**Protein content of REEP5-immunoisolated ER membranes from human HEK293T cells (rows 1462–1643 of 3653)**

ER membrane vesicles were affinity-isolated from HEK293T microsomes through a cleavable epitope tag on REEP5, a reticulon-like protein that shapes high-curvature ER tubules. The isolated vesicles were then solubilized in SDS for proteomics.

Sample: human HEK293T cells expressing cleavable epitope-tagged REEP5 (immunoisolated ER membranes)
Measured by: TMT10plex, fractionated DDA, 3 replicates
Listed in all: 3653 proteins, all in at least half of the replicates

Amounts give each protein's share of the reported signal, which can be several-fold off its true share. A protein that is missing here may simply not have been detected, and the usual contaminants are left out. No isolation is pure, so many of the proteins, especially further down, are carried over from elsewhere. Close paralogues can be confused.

Ras-associating and dilute domain-containing protein (RADIL): 37 ppm; Dedicator of cytokinesis protein 1 (DOCK1): 37 ppm, known location: cytoplasm and membrane; Protein CutA (CUTA): 37 ppm; Lysine-specific demethylase 2A (KDM2A): 37 ppm, known location: nucleus and nucleoplasm; Malonate--CoA ligase ACSF3, mitochondrial (ACSF3): 37 ppm, known location: mitochondrion; Voltage-dependent calcium channel subunit alpha-2/delta-1 (CACNA2D1): 37 ppm, known location: membrane and cell membrane; Microtubule cross-linking factor 2 (MTCL2): 37 ppm, known location: cytoplasm and cytoskeleton; Peroxisomal bifunctional enzyme (EHHADH): 37 ppm, known location: peroxisome; Ras-related protein Rab-24 (RAB24): 37 ppm, known location: cytoplasm and cytosol; Myosin phosphatase Rho-interacting protein (MPRIP): 37 ppm, known location: cytoplasm and cytoskeleton; Intraflagellar transport protein 27 homolog (IFT27): 36 ppm, known location: cell projection and cilium; Serine/threonine-protein kinase MRCK beta (CDC42BPB): 36 ppm, known location: cytoplasm and cell membrane; Cullin-7 (CUL7): 36 ppm, known location: cytoplasm and cytoskeleton; Large ribosomal subunit protein eL38 (RPL38): 36 ppm, known location: cytoplasm; Transforming acidic coiled-coil-containing protein 3 (TACC3): 36 ppm, known location: cytoplasm and cytoskeleton.
Galactosylgalactosylxylosylprotein 3-beta-glucuronosyltransferase 3 (B3GAT3): 36 ppm, known location: Golgi; Sister chromatid cohesion protein PDS5 homolog B (PDS5B): 36 ppm, known location: nucleus; Ceramide synthase 6 (CERS6): 36 ppm, known location: endoplasmic reticulum; Rho guanine nucleotide exchange factor 11 (ARHGEF11): 36 ppm, known location: cytoplasm and membrane; Transcription initiation factor TFIID subunit 2 (TAF2): 36 ppm, known location: nucleus; BLOC-1-related complex subunit 5 (BORCS5): 36 ppm, known location: lysosome; Transmembrane and ubiquitin-like domain-containing protein 2 (TMUB2): 36 ppm, known location: membrane; Xyloside xylosyltransferase 1 (XXYLT1): 36 ppm, known location: endoplasmic reticulum; Actin-related protein 8 (ACTR8): 36 ppm, known location: nucleus and chromosome; Phosphatidylinositol N-acetylglucosaminyltransferase subunit P (PIGP): 36 ppm, known location: membrane; N(6)-adenosine-methyltransferase catalytic subunit METTL3 (METTL3): 36 ppm, known location: nucleus and cytoplasm; MAX gene-associated protein (MGA): 36 ppm, known location: nucleus; Ubiquitin-conjugating enzyme E2 C (UBE2C): 36 ppm; Serum response factor-binding protein 1 (SRFBP1): 36 ppm, known location: cytoplasm and perinuclear region; Anaphase-promoting complex subunit 1 (ANAPC1): 36 ppm.
RNA polymerase II elongation factor ELL (ELL): 36 ppm, known location: nucleus and cajal body; Tax1-binding protein 1 (TAX1BP1): 36 ppm, known location: cytoplasm and mitochondrion; Vacuolar protein-sorting-associated protein 36 (VPS36): 36 ppm, known location: cytoplasm and endosome; Microfibrillar-associated protein 3-like (MFAP3L): 35 ppm, known location: cell membrane and nucleus; Adenylyl cyclase-associated protein 2 (CAP2): 35 ppm, known location: cell membrane; Ubiquitin carboxyl-terminal hydrolase 24 (USP24): 35 ppm; Golgin subfamily A member 7 (GOLGA7): 35 ppm, known location: Golgi; tRNA (adenine(58)-N(1))-methyltransferase catalytic subunit TRMT61A (TRMT61A): 35 ppm, known location: nucleus; V-type proton ATPase subunit B, brain isoform (ATP6V1B2): 35 ppm, known location: apical cell membrane and melanosome; ORM1-like protein 2 (ORMDL2): 35 ppm, known location: endoplasmic reticulum; Fibrillin-2 (FBN2): 35 ppm, known location: secreted and extracellular space; Reticulophagy regulator 2 (RETREG2): 35 ppm, known location: endoplasmic reticulum; Exocyst complex component 2 (EXOC2): 35 ppm, known location: midbody and midbody ring; Lysosomal cobalamin transporter ABCD4 (ABCD4): 35 ppm, known location: endoplasmic reticulum and lysosome; Sodium/hydrogen exchanger 1 (SLC9A1): 35 ppm, known location: cell membrane and basolateral cell membrane.
Disks large homolog 5 (DLG5): 35 ppm, known location: cell junction and cell membrane; Plexin-A1 (PLXNA1): 35 ppm, known location: cell membrane; WASH complex subunit 2C (WASHC2C): 35 ppm, known location: early endosome membrane and cell membrane; Large subunit GTPase 1 homolog (LSG1): 35 ppm, known location: cytoplasm and endoplasmic reticulum; Calmodulin-regulated spectrin-associated protein 1 (CAMSAP1): 35 ppm, known location: cytoplasm and cytoskeleton; Charged multivesicular body protein 6 (CHMP6): 35 ppm, known location: endomembrane system and endosome membrane; Small ribosomal subunit protein uS10 (RPS20): 35 ppm, known location: cytoplasm; Long-chain-fatty-acid--CoA ligase 6 (ACSL6): 35 ppm, known location: mitochondrion and peroxisome; GTP-binding protein Rheb (RHEB): 35 ppm, known location: endomembrane system and lysosome; Geranylgeranyl pyrophosphate synthase (GGPS1): 35 ppm, known location: cytoplasm and perinuclear region; 14 kDa phosphohistidine phosphatase (PHPT1): 35 ppm, known location: cytoplasm; TraB domain-containing protein (TRABD): 35 ppm; Mitochondrial fission factor (MFF): 35 ppm, known location: mitochondrion and peroxisome; Golgi SNAP receptor complex member 2 (GOSR2): 34 ppm, known location: Golgi and endoplasmic reticulum; Dolichyl-diphosphooligosaccharide--protein glycosyltransferase subunit TUSC3 (TUSC3): 34 ppm, known location: endoplasmic reticulum.
Ubiquitin-conjugating enzyme E2 J1 (UBE2J1): 34 ppm, known location: endoplasmic reticulum; Crk-like protein (CRKL): 34 ppm; RING finger protein 145 (RNF145): 34 ppm, known location: endoplasmic reticulum; Receptor-type tyrosine-protein phosphatase U (PTPRU): 34 ppm, known location: cell junction and cell membrane; Large ribosomal subunit protein uL24m (MRPL24): 34 ppm, known location: mitochondrion; Heterogeneous nuclear ribonucleoprotein U-like protein 2 (HNRNPUL2): 34 ppm, known location: nucleus; Protein numb homolog (NUMB): 34 ppm, known location: cell membrane and endosome membrane; Interferon gamma receptor 1 (IFNGR1): 34 ppm, known location: cell membrane; Serine/threonine-protein phosphatase 2A 56 kDa regulatory subunit epsilon isoform (PPP2R5E): 34 ppm, known location: cytoplasm; Beta-1,4 N-acetylgalactosaminyltransferase 1 (B4GALNT1): 34 ppm, known location: Golgi; Endoribonuclease LACTB2 (LACTB2): 34 ppm, known location: mitochondrion; Prefoldin subunit 1 (PFDN1): 34 ppm; Ankyrin-3 (ANK3): 34 ppm, known location: cytoplasm and cytoskeleton; Uveal autoantigen with coiled-coil domains and ankyrin repeats (UACA): 34 ppm, known location: nucleus and cytoplasm; Exocyst complex component 1 (EXOC1): 33 ppm, known location: midbody and midbody ring.
Phosphatidate cytidylyltransferase 2 (CDS2): 33 ppm, known location: endoplasmic reticulum; DNA repair endonuclease XPF (ERCC4): 33 ppm, known location: nucleus and chromosome; Protein canopy homolog 4 (CNPY4): 33 ppm, known location: secreted; Eukaryotic translation initiation factor 3 subunit M (EIF3M): 33 ppm, known location: cytoplasm; WD repeat-containing protein 3 (WDR3): 33 ppm, known location: nucleus and nucleolus; Ankyrin repeat domain-containing protein 46 (ANKRD46): 33 ppm, known location: membrane; Protein O-mannosyl-transferase TMTC4 (TMTC4): 33 ppm, known location: membrane and endoplasmic reticulum; tRNA-dihydrouridine(47) synthase [NAD(P)(+)]-like (DUS3L): 33 ppm; G patch domain-containing protein 8 (GPATCH8): 33 ppm; Protein YIPF1 (YIPF1): 33 ppm, known location: Golgi and late endosome membrane; Adenine phosphoribosyltransferase (APRT): 33 ppm, known location: cytoplasm; Mediator of RNA polymerase II transcription subunit 23 (MED23): 33 ppm, known location: nucleus; General transcription factor IIF subunit 2 (GTF2F2): 33 ppm, known location: nucleus; Speckle-type POZ protein (SPOP): 33 ppm, known location: nucleus and cytoplasm; Nuclear pore complex protein Nup85 (NUP85): 33 ppm, known location: nucleus and nuclear pore complex.
Neurogenic locus notch homolog protein 1 (NOTCH1): 33 ppm, known location: cell membrane and late endosome membrane; Collagen alpha-2(VI) chain (COL6A2): 33 ppm, known location: secreted and extracellular space; Neurofibromin (NF1): 33 ppm, known location: nucleus and nucleolus; Insulin-like growth factor 1 receptor (IGF1R): 33 ppm, known location: cell membrane; MAGUK p55 subfamily member 2 (MPP2): 33 ppm, known location: cytoplasm and cytoskeleton; Thyroid receptor-interacting protein 11 (TRIP11): 33 ppm, known location: Golgi and cytoplasm; D-glucuronyl C5-epimerase (GLCE): 33 ppm, known location: Golgi; Palmitoyltransferase ZDHHC17 (ZDHHC17): 33 ppm, known location: Golgi and cytoplasmic vesicle membrane; Small integral membrane protein 7 (SMIM7): 33 ppm, known location: membrane; Breast cancer type 2 susceptibility protein (BRCA2): 33 ppm, known location: nucleus and cytoplasm; E3 ubiquitin-protein ligase RNF25 (RNF25): 33 ppm, known location: cytoplasm; Solute carrier family 12 member 9 (SLC12A9): 33 ppm, known location: cell membrane and lysosome; Intermembrane lipid transfer protein VPS13D (VPS13D): 33 ppm; Exonuclease 3'-5' domain-containing protein 2 (EXD2): 33 ppm, known location: mitochondrion and nucleus; General transcription factor 3C polypeptide 3 (GTF3C3): 33 ppm, known location: nucleus.
BTB/POZ domain-containing protein 2 (BTBD2): 33 ppm, known location: cytoplasm; Thioredoxin domain-containing protein 9 (TXNDC9): 32 ppm, known location: cytoplasm and nucleus; BTB/POZ domain-containing protein KCTD15 (KCTD15): 32 ppm, known location: nucleus; Ras-related protein Rab-23 (RAB23): 32 ppm, known location: cell membrane and cytoplasm; Serine/threonine-protein kinase 3 (STK3): 32 ppm, known location: cytoplasm and nucleus; Nuclear inhibitor of protein phosphatase 1 (PPP1R8): 32 ppm, known location: nucleus and cytoplasm; Spermine synthase (SMS): 32 ppm; Sterol regulatory element-binding protein 2 (SREBF2): 32 ppm, known location: endoplasmic reticulum and Golgi; Dihydroorotate dehydrogenase (quinone), mitochondrial (DHODH): 32 ppm, known location: mitochondrion; Guanine nucleotide-binding protein G(I)/G(S)/G(T) subunit beta-1 (GNB1): 32 ppm; Exosome complex component RRP40 (EXOSC3): 32 ppm, known location: cytoplasm and nucleus; 6-phosphogluconolactonase (PGLS): 32 ppm, known location: cytoplasm; Protein Aster-C (GRAMD1C): 32 ppm, known location: endoplasmic reticulum and cell membrane; Nesprin-3 (SYNE3): 32 ppm, known location: nucleus and rough endoplasmic reticulum; Cytochrome c oxidase assembly factor 1 homolog (COA1): 32 ppm, known location: mitochondrion.
GPI ethanolamine phosphate transferase 1 (PIGN): 32 ppm, known location: endoplasmic reticulum; Tubulin-specific chaperone E (TBCE): 32 ppm, known location: cytoplasm and cytoskeleton; Transmembrane protein 135 (TMEM135): 32 ppm, known location: mitochondrion and peroxisome; Malignant T-cell-amplified sequence 1 (MCTS1): 32 ppm, known location: cytoplasm; Cationic amino acid transporter 2 (SLC7A2): 32 ppm, known location: cell membrane; RNA polymerase-associated protein RTF1 homolog (RTF1): 32 ppm, known location: nucleus and nucleoplasm; Mitochondrial Rho GTPase 2 (RHOT2): 32 ppm, known location: mitochondrion; Phosphatidylinositol 3-kinase regulatory subunit beta (PIK3R2): 32 ppm; Coiled-coil domain-containing protein 167 (CCDC167): 32 ppm, known location: membrane; Adipose-secreted signaling protein (ADISSP): 32 ppm, known location: secreted; DNA-directed RNA polymerases I and III subunit RPAC1 (POLR1C): 32 ppm, known location: nucleus and nucleolus; Nucleolysin TIAR (TIAL1): 32 ppm, known location: nucleus and cytoplasm; Peptidyl-prolyl cis-trans isomerase NIMA-interacting 1 (PIN1): 32 ppm, known location: nucleus and cytoplasm; Legumain (LGMN): 32 ppm, known location: lysosome; Proton-coupled zinc antiporter SLC30A5 (SLC30A5): 32 ppm, known location: Golgi and cytoplasmic vesicle.
Sorting nexin-17 (SNX17): 31 ppm, known location: cytoplasm and early endosome; Zinc finger homeobox protein 4 (ZFHX4): 31 ppm, known location: nucleus; Focadhesin (FOCAD): 31 ppm, known location: cell junction and focal adhesion; NOP protein chaperone 1 (NOPCHAP1): 31 ppm, known location: nucleus; Carbohydrate sulfotransferase 12 (CHST12): 31 ppm, known location: Golgi; Cytokine receptor-like factor 1 (CRLF1): 31 ppm, known location: secreted; Zinc finger MYM-type protein 1 (ZMYM1): 31 ppm, known location: nucleus; Poly [ADP-ribose] polymerase 2 (PARP2): 31 ppm, known location: nucleus and chromosome; Tetratricopeptide repeat protein 28 (TTC28): 31 ppm, known location: cytoplasm and cytoskeleton; Pre-mRNA-splicing factor SYF2 (SYF2): 31 ppm, known location: nucleus; Calmodulin-regulated spectrin-associated protein 2 (CAMSAP2): 31 ppm, known location: cytoplasm and cytoskeleton; DNA polymerase subunit gamma-1 (POLG): 31 ppm, known location: mitochondrion; Sodium-dependent multivitamin transporter (SLC5A6): 31 ppm, known location: cell membrane and apical cell membrane; Destrin (DSTN): 31 ppm; Phosphoribosyl pyrophosphate synthase-associated protein 1 (PRPSAP1): 31 ppm.
Neuropilin-2 (NRP2): 31 ppm, known location: membrane and secreted; Charged multivesicular body protein 4b (CHMP4B): 31 ppm, known location: cytoplasm and cytosol; Prefoldin subunit 2 (PFDN2): 31 ppm, known location: nucleus and cytoplasm; Rho guanine nucleotide exchange factor 2 (ARHGEF2): 31 ppm, known location: cytoplasm and cytoskeleton; Lysosomal protective protein (CTSA): 31 ppm, known location: lysosome; Exostosin-like 3 (EXTL3): 31 ppm, known location: endoplasmic reticulum and Golgi; Transforming protein RhoA (RHOA): 31 ppm, known location: cell membrane and cytoplasm; E3 ubiquitin-protein ligase TRIM32 (TRIM32): 31 ppm, known location: cytoplasm and mitochondrion; Hyccin (HYCC1): 31 ppm, known location: cytoplasm and cytosol; Holliday junction recognition protein (HJURP): 31 ppm, known location: nucleus and nucleolus; Cell division cycle-associated 7-like protein (CDCA7L): 31 ppm, known location: cytoplasm and nucleus; Semaphorin-4C (SEMA4C): 31 ppm, known location: postsynaptic density membrane and cytoplasmic vesicle; Phospholipid-transporting ATPase IF (ATP11B): 30 ppm, known location: recycling endosome membrane and early endosome; Protein TASOR (TASOR): 30 ppm, known location: nucleus and chromosome; Polycomb protein SUZ12 (SUZ12): 30 ppm, known location: nucleus.
Glucosamine-6-phosphate deaminase 1 (GNPDA1): 30 ppm, known location: cytoplasm; Phosphatidylinositol-3-phosphate phosphatase MTMR1 (MTMR1): 30 ppm, known location: cell membrane and cytoplasm; BRCA1-associated RING domain protein 1 (BARD1): 30 ppm, known location: nucleus; Transcriptional regulator Kaiso (ZBTB33): 30 ppm, known location: nucleus and cytoplasm; Zinc fingers and homeoboxes protein 2 (ZHX2): 30 ppm, known location: nucleus; Reticulophagy regulator 1 (RETREG1): 30 ppm, known location: Golgi and endoplasmic reticulum; WD repeat-containing protein 5 (WDR5): 30 ppm, known location: nucleus; Ubiquitin-fold modifier-conjugating enzyme 1 (UFC1): 30 ppm; Polypeptide N-acetylgalactosaminyltransferase 12 (GALNT12): 30 ppm, known location: Golgi; Sodium-dependent phosphate transporter 2 (SLC20A2): 30 ppm, known location: cell membrane and apical cell membrane; von Willebrand factor A domain-containing protein 8 (VWA8): 30 ppm, known location: mitochondrion and peroxisome; Serine/threonine-protein phosphatase 2A 65 kDa regulatory subunit A beta isoform (PPP2R1B): 30 ppm; Elongator complex protein 1 (ELP1): 30 ppm, known location: cytoplasm and nucleus; Catenin alpha-1 (CTNNA1): 30 ppm, known location: cytoplasm and cytoskeleton; Inositol 1,4,5-trisphosphate receptor-interacting protein-like 1 (ITPRIPL1): 30 ppm, known location: cell membrane.
Sphingolipid delta(4)-desaturase DES1 (DEGS1): 30 ppm, known location: mitochondrion and endoplasmic reticulum; Histone-lysine N-methyltransferase SETD7 (SETD7): 30 ppm, known location: nucleus and chromosome.